Title: Mus musculus Lipc (Hepatic triacylglycerol lipase) [P27656]

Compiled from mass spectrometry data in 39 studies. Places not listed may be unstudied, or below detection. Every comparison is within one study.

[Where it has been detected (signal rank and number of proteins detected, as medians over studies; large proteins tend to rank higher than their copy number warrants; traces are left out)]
- blood serum | no. 250 of 950 (2 studies, 250 to 260)
- blood plasma | no. 290 of 830 (11 studies, middle half 250 to 310)
- hepatocytes | no. 3600 of 7100 (2 studies, 3000 to 4200)
- liver | no. 4400 of 7200 (15 studies, middle half 4000 to 4900)
- glomeruli | no. 6700 of 9700 (1 study)

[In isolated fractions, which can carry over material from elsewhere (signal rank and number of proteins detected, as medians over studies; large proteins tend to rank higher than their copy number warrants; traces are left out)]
- blood serum, depleted of abundant proteins | no. 60 of 1700 (2 studies, 37 to 82)
- blood plasma, extracellular vesicles | no. 180 of 1500 (3 studies, 84 to 410)
- blood serum, HDL | no. 140 of 610 (1 study)
- blood serum, VLDL | no. 250 of 960 (1 study)
- primary hepatocytes, culture medium | no. 840 of 2900 (1 study)

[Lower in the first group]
- blood plasma of haptoglobin-knockout mice; 5 days after Trypanosoma brucei brucei infection vs before infection, in haptoglobin-knockout mice: 1.9× (n=4)
- blood plasma of C57BL/6 (Black) mice; 12 days after Trypanosoma brucei brucei infection vs before infection, in control Black mice: 4.9× (n=3)
- blood plasma of haptoglobin-knockout mice; 12 days after Trypanosoma brucei brucei infection vs before infection, in haptoglobin-knockout mice: 3.4× (n=3)
- serum of mice; H. pylori gavage (4 weeks) vs water gavage: 1.9× (n=6)
- isolated glomeruli of mice; anti-THSD7A IgG vs control IgG, in wild-type mice: 2.5× (n=7)
- liver of mice fed a choline-deficient, L-amino acid-defined, high-fat diet; CGI-58 ASO vs control ASO, both on CDAHFD: 1.5× (n=6)